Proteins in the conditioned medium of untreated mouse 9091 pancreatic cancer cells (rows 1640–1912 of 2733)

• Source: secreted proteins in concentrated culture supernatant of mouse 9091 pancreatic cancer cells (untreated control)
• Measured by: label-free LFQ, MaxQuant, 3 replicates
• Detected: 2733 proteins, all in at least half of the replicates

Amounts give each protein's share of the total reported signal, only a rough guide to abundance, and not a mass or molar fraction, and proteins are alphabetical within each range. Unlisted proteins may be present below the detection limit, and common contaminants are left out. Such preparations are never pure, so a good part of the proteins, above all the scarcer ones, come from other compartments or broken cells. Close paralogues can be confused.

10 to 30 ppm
• Acyl-coenzyme A thioesterase 2, mitochondrial (Acot2) | annotated in: mitochondrion
• Acyl-coenzyme A thioesterase 9, mitochondrial (Acot9/Acot10) | annotated in: mitochondrion
• Lysosomal acid phosphatase (Acp2) | annotated in: lysosome
• Lysophosphatidic acid phosphatase type 6 (Acp6) | annotated in: mitochondrion
• Actin-related protein 10 (Actr10) | annotated in: cytoplasm and cytoskeleton
• ADAMTS-like protein 4 (Adamtsl4) | annotated in: secreted and extracellular space
• Adhesion G protein-coupled receptor A2 (Adgra2) | annotated in: cell membrane and cell projection
• ADP-dependent glucokinase (Adpgk) | annotated in: secreted
• Arf-GAP domain and FG repeat-containing protein 1 (Agfg1) | annotated in: nucleus and cytoplasmic vesicle
• Axin interactor, dorsalization-associated protein (Aida)
• Interferon-inducible protein AIM2 (Aim2) | annotated in: cytoplasm and inflammasome
• Proline-rich AKT1 substrate 1 (Akt1s1) | annotated in: cytoplasm and cytosol
• Aldehyde dehydrogenase, cytosolic 1 (Aldh1a7) | annotated in: cytoplasm
• Annexin A11 (Anxa11) | annotated in: cytoplasm and melanosome
• Annexin A4 (Anxa4) | annotated in: zymogen granule membrane
• AP-2 complex subunit sigma (Ap2s1) | annotated in: cell membrane and membrane
• AP-3 complex subunit beta-1 (Ap3b1) | annotated in: cytoplasmic vesicle and clathrin-coated vesicle membrane
• Methylthioribulose-1-phosphate dehydratase (Apip) | annotated in: cytoplasm
• Rho guanine nucleotide exchange factor 1 (Arhgef1) | annotated in: cytoplasm and membrane
• Rho guanine nucleotide exchange factor 11 (Arhgef11)
• Rho guanine nucleotide exchange factor 2 (Arhgef2) | annotated in: cytoplasm and cytoskeleton
• ADP-ribosylation factor-like protein 6-interacting protein 1 (Arl6ip1) | annotated in: endomembrane system and endoplasmic reticulum
• ADP-ribosylation factor-like protein 8A (Arl8a) | annotated in: late endosome membrane and lysosome
• cAMP-regulated phosphoprotein 19 (Arpp19) | annotated in: cytoplasm
• Neutral ceramidase (Asah2) | annotated in: cell membrane and membrane raft
• ATP synthase F(1) complex subunit gamma, mitochondrial (Atp5f1c) | annotated in: mitochondrion
• V-type proton ATPase subunit C 1 (Atp6v1c1) | annotated in: cytoplasmic vesicle and secretory vesicle
• V-type proton ATPase subunit E 1 (Atp6v1e1) | annotated in: apical cell membrane and cytoplasmic vesicle
• Attractin (Atrn) | annotated in: cell membrane
• Ataxin-2-like protein (Atxn2l) | annotated in: membrane and cytoplasm
• Protein bicaudal D homolog 2 (Bicd2) | annotated in: Golgi and cytoplasm
• BH3-interacting domain death agonist (Bid) | annotated in: cytoplasm and mitochondrion
• Protein BRICK1 (Brk1) | annotated in: cytoplasm and cytoskeleton
• eIF5-mimic protein 1 (Bzw2) | annotated in: cytoplasm
• Complement C1q tumor necrosis factor-related protein 3 (C1qtnf3) | annotated in: secreted
• Calcium/calmodulin-dependent protein kinase type 1 (Camk1) | annotated in: cytoplasm and nucleus
• C-C motif chemokine 2 (Ccl2) | annotated in: secreted
• Cyclin-T2 (Ccnt2) | annotated in: cytoplasm and perinuclear region
• Hematopoietic progenitor cell antigen CD34 (Cd34) | annotated in: membrane
• CD82 antigen (Cd82) | annotated in: cell membrane and cytoplasmic vesicle
• Cadherin-10 (Cdh10) | annotated in: cell membrane
• Cyclin-dependent kinase 4 (Cdk4) | annotated in: cytoplasm and nucleus
• Cell adhesion molecule-related/down-regulated by oncogenes (Cdon) | annotated in: cell membrane
• Centrosomal protein of 170 kDa (Cep170) | annotated in: cytoplasm and cytoskeleton
• Ceramide transfer protein (Cert1) | annotated in: cytoplasm and Golgi
• Mitochondrial intermembrane space import and assembly protein 40 (Chchd4) | annotated in: mitochondrion
• UMP-CMP kinase 2, mitochondrial (Cmpk2) | annotated in: mitochondrion
• CCR4-NOT transcription complex subunit 1 (Cnot1) | annotated in: cytoplasm and p-body
• Collagen alpha-1(XVI) chain (Col16a1) | annotated in: secreted and extracellular space
• Collagen alpha-1(IV) chain (Col4a1) | annotated in: secreted and extracellular space
• Collagen alpha-2(IV) chain (Col4a2) | annotated in: secreted and extracellular space
• COMM domain-containing protein 3 (Commd3) | annotated in: cytoplasm and nucleus
• Cartilage oligomeric matrix protein (Comp) | annotated in: secreted and extracellular space
• Catechol O-methyltransferase (Comt) | annotated in: cytoplasm and cell membrane
• Carboxypeptidase D (Cpd) | annotated in: cell membrane
• Copine-3 (Cpne3) | annotated in: nucleus and cytoplasm
• Oxygen-dependent coproporphyrinogen-III oxidase, mitochondrial (Cpox) | annotated in: mitochondrion
• Cleavage and polyadenylation specificity factor subunit 1 (Cpsf1) | annotated in: nucleus and nucleoplasm
• Cytokine receptor-like factor 3 (Crlf3) | annotated in: cytoplasm
• Cartilage-associated protein (Crtap) | annotated in: secreted and extracellular space
• Ketimine reductase mu-crystallin (Crym) | annotated in: cytoplasm
• Cleavage stimulation factor subunit 2 (Cstf2) | annotated in: nucleus
• C-terminal-binding protein 2 (Ctbp2) | annotated in: nucleus and synapse
• Cullin-5 (Cul5) | annotated in: nucleus
• DDB1- and CUL4-associated factor 8 (Dcaf8) | annotated in: nucleus and cytoplasm
• Serine/threonine-protein kinase DCLK1 (Dclk1)
• Dynactin subunit 4 (Dctn4) | annotated in: cytoplasm and cytoskeleton
• N(G),N(G)-dimethylarginine dimethylaminohydrolase 1 (Ddah1)
• Protein DEK (Dek) | annotated in: nucleus
• Protein delta homolog 1 (Dlk1) | annotated in: membrane and cytoplasm
• DnaJ homolog subfamily A member 1 (Dnaja1) | annotated in: membrane and cytoplasm
• 5-hydroxymethyl-dUMP N-hydrolase (Dnph1) | annotated in: cytoplasm and nucleus
• Cytoplasmic dynein 1 light intermediate chain 2 (Dync1li2) | annotated in: cytoplasm and cytoskeleton
• EF-hand calcium-binding domain-containing protein 14 (Efcab14)
• EF-hand calcium binding domain 3 (Efcab3)
• Eukaryotic initiation factor 4A-II (Eif4a2)
• EMILIN-1 (Emilin1) | annotated in: secreted and extracellular space
• Ectonucleotide pyrophosphatase/phosphodiesterase family member 1 (Enpp1) | annotated in: cell membrane and basolateral cell membrane
• Protein 4.1 (Epb41) | annotated in: nucleus and cytoplasm
• ELKS/Rab6-interacting/CAST family member 1 (Erc1) | annotated in: cytoplasm and cytoskeleton
• Exocyst complex component 4 (Exoc4) | annotated in: midbody and midbody ring
• Phenylalanine--tRNA ligase alpha subunit (Farsa) | annotated in: cytoplasm
• Fragile X messenger ribonucleoprotein 1 (Fmr1) | annotated in: cytoplasm and cytoplasmic ribonucleoprotein granule
• Protein farnesyltransferase/geranylgeranyltransferase type-1 subunit alpha (Fnta)
• Alpha-(1,6)-fucosyltransferase (Fut8) | annotated in: Golgi
• GTP cyclohydrolase 1 feedback regulatory protein (Gchfr) | annotated in: nucleus and cytoplasm
• Glutamine synthetase (Glul) | annotated in: cytoplasm and cytosol
• GMP synthase [glutamine-hydrolyzing] (Gmps) | annotated in: cytoplasm and cytosol
• Glucosamine-6-phosphate deaminase 2 (Gnpda2) | annotated in: cytoplasm
• Glutathione S-transferase Mu 2 (Gstm2) | annotated in: cytoplasm
• Glucoside xylosyltransferase 1 (Gxylt1) | annotated in: membrane
• Glycogen [starch] synthase, muscle (Gys1)
• Histone H1.4 (H1-4) | annotated in: nucleus and chromosome
• H-2 class I histocompatibility antigen, D-37 alpha chain (H2-T23) | annotated in: membrane
• Hepatitis A virus cellular receptor 2 homolog (Havcr2) | annotated in: membrane and cell junction
• Protein deacetylase HDAC6 (Hdac6) | annotated in: cytoplasm and cytoskeleton
• Non-histone chromosomal protein HMG-14 (Hmgn1) | annotated in: nucleus and cytoplasm
• High mobility group nucleosome-binding domain-containing protein 5 (Hmgn5) | annotated in: nucleus
• Heme oxygenase 2 (Hmox2) | annotated in: microsome membrane and endoplasmic reticulum
• Heterogeneous nuclear ribonucleoprotein H (Hnrnph1/Hnrnph2) | annotated in: nucleus and nucleoplasm
• Heterogeneous nuclear ribonucleoprotein M (Hnrnpm) | annotated in: nucleus
• Heparan-sulfate 6-O-sulfotransferase 1 (Hs6st1) | annotated in: membrane
• Heat shock-related 70 kDa protein 2 (Hspa2) | annotated in: cytoplasm and cytoskeleton
• Isocitrate dehydrogenase [NAD] subunit alpha, mitochondrial (Idh3a) | annotated in: mitochondrion
• Interferon-activable protein 204 (Ifi204) | annotated in: nucleus and nucleolus
• Cytokine receptor common subunit gamma (Il2rg) | annotated in: cell membrane and cell surface
• Interleukin-34 (Il34) | annotated in: secreted
• Inositol polyphosphate 1-phosphatase (Inpp1)
• Iron-responsive element-binding protein 2 (Ireb2) | annotated in: cytoplasm
• Probable E3 ubiquitin-protein ligase IRF2BPL (Irf2bpl) | annotated in: nucleus
• Integrin alpha-5 (Itga5) | annotated in: cell membrane and cell junction
• KH domain-containing, RNA-binding, signal transduction-associated protein 1 (Khdrbs1) | annotated in: nucleus and cytoplasm
• Kinesin-like protein KIF11 (Kif11) | annotated in: cytoplasm and cytoskeleton
• Kinesin-like protein KIF1C (Kif1c) | annotated in: cytoplasm and cytoskeleton
• Kelch-like protein 22 (Klhl22) | annotated in: cytoplasm and cytosol
• GTPase KRas (Kras) | annotated in: cell membrane and endomembrane system
• Ragulator complex protein LAMTOR3 (Lamtor3) | annotated in: late endosome membrane
• Lipopolysaccharide-binding protein (Lbp) | annotated in: secreted and cytoplasmic granule membrane
• Delta(14)-sterol reductase LBR (Lbr) | annotated in: nucleus and cytoplasm
• Galectin-9 (Lgals9) | annotated in: cytoplasm and nucleus
• LIM and senescent cell antigen-like-containing domain protein 1 (Lims1) | annotated in: cell junction and focal adhesion
• U6 snRNA-associated Sm-like protein LSm4 (Lsm4) | annotated in: nucleus
• Leucine zipper protein 1 (Luzp1) | annotated in: cytoplasm and cytoskeleton
• Lymphocyte antigen 75 (Ly75) | annotated in: membrane
• Lymphocyte antigen 96 (Ly96) | annotated in: secreted and extracellular space
• Acyl-protein thioesterase 2 (Lypla2) | annotated in: cytoplasm
• Protein LZIC (Lzic)
• Mitotic spindle assembly checkpoint protein MAD2A (Mad2l1) | annotated in: nucleus and chromosome
• alpha-1,2-Mannosidase (Man1c1)
• Microtubule-associated protein 1S (Map1s) | annotated in: nucleus and cytoplasm
• Microtubule-associated protein 2 (Map2) | annotated in: cytoplasm and cytoskeleton
• Dual specificity mitogen-activated protein kinase kinase 2 (Map2k2) | annotated in: cytoplasm and membrane
• Microtubule-associated protein 6 (Map6) | annotated in: cytoplasm and cytoskeleton
• Mitogen-activated protein kinase 14 (Mapk14) | annotated in: cytoplasm and nucleus
• Matrin-3 (Matr3) | annotated in: nucleus
• Mitochondrial antiviral-signaling protein (Mavs) | annotated in: mitochondrion and peroxisome
• DNA replication licensing factor MCM2 (Mcm2) | annotated in: nucleus and chromosome
• Malignant T-cell-amplified sequence 1 (Mcts1/Mcts2) | annotated in: cytoplasm
• Methionine aminopeptidase 2 (Metap2) | annotated in: cytoplasm
• Protein MIX23 (Mix23)
• MOB kinase activator 1A (Mob1a/Mob1b)
• MOB-like protein phocein (Mob4) | annotated in: cytoplasm and perinuclear region
• Mannose-6-phosphate isomerase (Mpi) | annotated in: cytoplasm
• Myb/SANT-like DNA-binding domain-containing protein 2 (Msantd2)
• Myeloid-associated differentiation marker (Myadm) | annotated in: membrane
• c-Myc-binding protein (Mycbp) | annotated in: cytoplasm and nucleus
• Unconventional myosin-XVIIIa (Myo18a) | annotated in: Golgi and cytoplasm
• Unconventional myosin-Va (Myo5a)
• N-alpha-acetyltransferase 20 (Naa20) | annotated in: cytoplasm and nucleus
• Nicastrin (Ncstn) | annotated in: membrane and cytoplasmic vesicle membrane
• NADH dehydrogenase [ubiquinone] iron-sulfur protein 6, mitochondrial (Ndufs6) | annotated in: mitochondrion
• Neurite extension and migration factor (Nexmif) | annotated in: nucleus and cytoplasm
• Protein NipSnap homolog 2 (Nipsnap2) | annotated in: mitochondrion and cytoplasm
• Normal mucosa of esophagus-specific gene 1 protein (Nmes1) | annotated in: nucleus
• N-myc-interactor (Nmi) | annotated in: cytoplasm and nucleus
• Glycylpeptide N-tetradecanoyltransferase 2 (Nmt2) | annotated in: cytoplasm and membrane
• Nucleolar protein 56 (Nop56) | annotated in: nucleus and nucleolus
• Nuclear protein localization protein 4 homolog (Nploc4) | annotated in: cytoplasm and cytosol
• Nuclear ubiquitous casein and cyclin-dependent kinase substrate 1 (Nucks1) | annotated in: nucleus and chromosome
• Cleavage and polyadenylation specificity factor subunit 5 (Nudt21) | annotated in: nucleus and cytoplasm
• ADP-sugar pyrophosphatase (Nudt5) | annotated in: nucleus
• Obscurin (Obscn) | annotated in: cytoplasm and myofibril
• Occludin (Ocln) | annotated in: cell membrane and cell junction
• Olfactomedin-like protein 3 (Olfml3) | annotated in: secreted
• Dynamin-like GTPase OPA1, mitochondrial (Opa1) | annotated in: mitochondrion
• Oxysterol-binding protein 1 (Osbp) | annotated in: cytoplasm and cytosol
• Endoplasmic reticulum protein SC65 (P3h4) | annotated in: endoplasmic reticulum
• Polyadenylate-binding protein (Pabpc4)
• Polyadenylate-binding protein 2 (Pabpn1) | annotated in: cytoplasm and nucleus
• Serine/threonine-protein kinase PAK 1 (Pak1) | annotated in: cytoplasm and cell junction
• PRKC apoptosis WT1 regulator protein (Pawr) | annotated in: cytoplasm and nucleus
• Phosphoenolpyruvate carboxykinase [GTP], mitochondrial (Pck2) | annotated in: mitochondrion
• Programmed cell death protein 10 (Pdcd10) | annotated in: cytoplasm and Golgi
• Platelet-derived growth factor subunit B (Pdgfb) | annotated in: secreted
• Peroxisomal biogenesis factor 19 (Pex19) | annotated in: cytoplasm and peroxisome
• ATP-dependent 6-phosphofructokinase, platelet type (Pfkp) | annotated in: cytoplasm
• Membrane-associated progesterone receptor component 1 (Pgrmc1) | annotated in: microsome membrane and endoplasmic reticulum
• Pleckstrin homology-like domain family B member 1 (Phldb1)
• Peptidyl-prolyl cis-trans isomerase NIMA-interacting 4 (Pin4) | annotated in: nucleus and nucleolus
• Presequence protease, mitochondrial (Pitrm1) | annotated in: mitochondrion
• Protein O-linked-mannose beta-1,2-N-acetylglucosaminyltransferase 1 (Pomgnt1) | annotated in: Golgi
• Inorganic pyrophosphatase 2, mitochondrial (Ppa2) | annotated in: mitochondrion
• Ppfia1 protein (Ppfia1)
• Peptidyl-prolyl cis-trans isomerase H (Ppih) | annotated in: nucleus and cytoplasm
• Serine/threonine-protein phosphatase 2A catalytic subunit beta isoform (Ppp2cb) | annotated in: cytoplasm and nucleus
• Serine/threonine-protein phosphatase 6 catalytic subunit (Ppp6c) | annotated in: mitochondrion and cytoplasm
• 5'-AMP-activated protein kinase catalytic subunit alpha-1 (Prkaa1) | annotated in: cytoplasm and nucleus
• cAMP-dependent protein kinase type II-alpha regulatory subunit (Prkar2a) | annotated in: cytoplasm and cell membrane
• cAMP-dependent protein kinase type II-beta regulatory subunit (Prkar2b) | annotated in: cytoplasm and cell membrane
• Pre-mRNA-processing-splicing factor 8 (Prpf8) | annotated in: nucleus
• Phosphoribosyl pyrophosphate synthase-associated protein 1 (Prpsap1)
• 26S proteasome non-ATPase regulatory subunit 4 (Psmd4)
• Putative peptidyl-tRNA hydrolase PTRHD1 (Ptrhd1)
• Pituitary tumor-transforming gene 1 protein-interacting protein (Pttg1ip) | annotated in: cell membrane and cytoplasm
• Periodic tryptophan protein 1 homolog (Pwp1) | annotated in: nucleus and nucleolus
• PX domain-containing protein kinase-like protein (Pxk) | annotated in: cytoplasm and cell membrane
• Testin-2 (Q80UB0) | annotated in: secreted
• Rab GTPase-binding effector protein 1 (Rabep1) | annotated in: cytoplasm and early endosome
• Rab GTPase-binding effector protein 2 (Rabep2) | annotated in: cytoplasm and early endosome
• Geranylgeranyl transferase type-2 subunit alpha (Rabggta)
• Ran-binding protein 3 (Ranbp3) | annotated in: cytoplasm and nucleus
• E3 ubiquitin-protein ligase RBBP6 (Rbbp6) | annotated in: nucleus and nucleolus
• RNA-binding protein Ro60 (RO60) | annotated in: cytoplasm
• Dolichyl-diphosphooligosaccharide--protein glycosyltransferase subunit 1 (Rpn1) | annotated in: endoplasmic reticulum
• Ras-related GTP-binding protein A (Rraga/Rragb) | annotated in: cytoplasm and nucleus
• Ras-related protein R-Ras2 (Rras2) | annotated in: cell membrane and Golgi
• Remodeling and spacing factor 1 (Rsf1)
• Ribosomal L1 domain-containing protein 1 (Rsl1d1) | annotated in: nucleus and nucleolus
• Protein S100-A16 (S100a16) | annotated in: nucleus and nucleolus
• Scaffold attachment factor B1 (Safb) | annotated in: nucleus
• Deoxynucleoside triphosphate triphosphohydrolase SAMHD1 (Samhd1) | annotated in: nucleus and chromosome
• SAP domain-containing ribonucleoprotein (Sarnp) | annotated in: nucleus
• Ribosome maturation protein SBDS (Sbds) | annotated in: cytoplasm and nucleus
• Secretory carrier-associated membrane protein 1 (Scamp1) | annotated in: Golgi and recycling endosome membrane
• Secretory carrier-associated membrane protein 3 (Scamp3) | annotated in: membrane
• Vesicle-trafficking protein SEC22b (Sec22b) | annotated in: endoplasmic reticulum and Golgi
• Semaphorin-4C (Sema4c) | annotated in: postsynaptic density membrane and cytoplasmic vesicle
• Selenide, water dikinase 1 (Sephs1) | annotated in: cell membrane and nucleus
• O-phosphoseryl-tRNA(Sec) selenium transferase (Sepsecs) | annotated in: cytoplasm
• Septin-5 (Septin5) | annotated in: cytoplasm and cytoskeleton
• Actin-histidine N-methyltransferase (Setd3) | annotated in: cytoplasm and nucleus
• Splicing factor 3A subunit 3 (Sf3a3) | annotated in: nucleus
• Endophilin-A2 (Sh3gl1) | annotated in: cytoplasm and early endosome membrane
• Mitochondrial adenyl nucleotide antiporter SLC25A24 (Slc25a24) | annotated in: mitochondrion
• Solute carrier family 2, facilitated glucose transporter member 1 (Slc2a1) | annotated in: cell membrane and photoreceptor inner segment
• SWI/SNF-related matrix-associated actin-dependent regulator of chromatin subfamily A member 5 (Smarca5) | annotated in: nucleus and chromosome
• SWI/SNF complex subunit SMARCC1 (Smarcc1) | annotated in: nucleus and cytoplasm
• Small nuclear ribonucleoprotein Sm D1 (Snrpd1) | annotated in: cytoplasm and cytosol
• Protein SON (Son) | annotated in: nucleus
• Cytospin-B (Specc1) | annotated in: nucleus and membrane
• SLIT-ROBO Rho GTPase-activating protein 2 (Srgap2) | annotated in: cell membrane and cell projection
• Serine/arginine-rich splicing factor 10 (Srsf10) | annotated in: nucleus
• Serine/threonine-protein kinase 3 (Stk3) | annotated in: cytoplasm and nucleus
• Striatin-4 (Strn4) | annotated in: cytoplasm and membrane
• E3 ubiquitin-protein ligase CHIP (Stub1) | annotated in: cytoplasm and nucleus
• Activated RNA polymerase II transcriptional coactivator p15 (Sub1) | annotated in: nucleus
• Sushi domain containing 5 (Susd5)
• Supervillin (Svil) | annotated in: cell membrane and cytoplasm
• Nesprin-2 (Syne2) | annotated in: nucleus and sarcoplasmic reticulum membrane
• SUZ RNA-binding domain-containing (Szrd1)
• Serine/threonine-protein kinase TAO1 (Taok1) | annotated in: cytoplasm
• F-box-like/WD repeat-containing protein TBL1X (Tbl1x) | annotated in: nucleus
• Transcription elongation factor A protein 1 (Tcea1) | annotated in: nucleus
• Tissue factor pathway inhibitor (Tfpi) | annotated in: secreted
• THUMP domain-containing protein 1 (Thumpd1)
• Mitochondrial import inner membrane translocase subunit Tim13 (Timm13) | annotated in: mitochondrion
• Transportin-2 (Tnpo2) | annotated in: cytoplasm and nucleus
• Target of Myb1 membrane trafficking protein (Tom1) | annotated in: cytoplasm and endosome membrane
• DNA topoisomerase 2-alpha (Top2a) | annotated in: cytoplasm and nucleus
• Torsin-1A-interacting protein 2 (Tor1aip2) | annotated in: endoplasmic reticulum and nucleus
• Trafficking protein particle complex subunit 3 (Trappc3) | annotated in: Golgi and endoplasmic reticulum
• Tripartite motif-containing protein 16 (Trim16) | annotated in: cytoplasm
• Tetraspanin-4 (Tspan4) | annotated in: membrane
• Titin (Ttn) | annotated in: cytoplasm and nucleus
• Tubulin beta-3 chain (Tubb3) | annotated in: cytoplasm and cytoskeleton
• Tubby-related protein 3 (Tulp3) | annotated in: nucleus and cell membrane
• Ubiquitin-like modifier-activating enzyme 6 (Uba6)
• Ubiquitin-conjugating enzyme E2 H (Ube2h)
• Ubiquilin-2 (Ubqln2) | annotated in: cytoplasm and nucleus
• Uridine 5'-monophosphate synthase (Umps)
• Netrin receptor UNC5C (Unc5c) | annotated in: cell membrane and cell surface
• Ubiquitin carboxyl-terminal hydrolase 15 (Usp15) | annotated in: cytoplasm and nucleus
• Ubiquitin carboxyl-terminal hydrolase 24 (Usp24)
• Ubiquitin carboxyl-terminal hydrolase 47 (Usp47) | annotated in: cytoplasm
• Ubiquitin carboxyl-terminal hydrolase 7 (Usp7) | annotated in: nucleus and cytoplasm
• Protein VAC14 homolog (Vac14) | annotated in: endosome membrane and microsome membrane
• Vacuolar protein-sorting-associated protein 25 (Vps25) | annotated in: cytoplasm and endosome membrane
• Ribosome biogenesis protein WDR12 (Wdr12) | annotated in: nucleus and nucleolus
• WD repeat-containing protein 5 (Wdr5) | annotated in: nucleus
• WD repeat-containing protein 70 (Wdr70)
• 5'-3' exoribonuclease 2 (Xrn2) | annotated in: nucleus and nucleolus
• YTH domain-containing family protein 2 (Ythdf2) | annotated in: cytoplasm and cytosol
• Protein archease (Zbtb8os)